Canis lupus PLOD1 Procollagen-lysine 5-dioxygenase

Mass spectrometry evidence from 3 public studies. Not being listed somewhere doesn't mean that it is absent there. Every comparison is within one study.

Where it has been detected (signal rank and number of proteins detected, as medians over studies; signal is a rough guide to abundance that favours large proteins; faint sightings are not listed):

* mammary tumor; rank 520 of 2000 (1 study)
* cerebrospinal fluid; rank 430 of 1000 (1 study)
* endothelial colony-forming cells; rank 1200 of 7200 (1 study)

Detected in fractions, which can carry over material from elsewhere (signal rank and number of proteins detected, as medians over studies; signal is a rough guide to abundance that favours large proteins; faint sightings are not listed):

* cerebrospinal fluid, SEC fraction 5; rank 250 of 1200 (1 study)

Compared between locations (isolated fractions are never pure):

* pooled cerebrospinal fluid from dogs | SEC fraction 3 vs SEC fraction 4 | 3x lower (n=3)
* pooled cerebrospinal fluid from dogs | SEC fraction 3 vs SEC fraction 5 | 4.1x lower (n=3)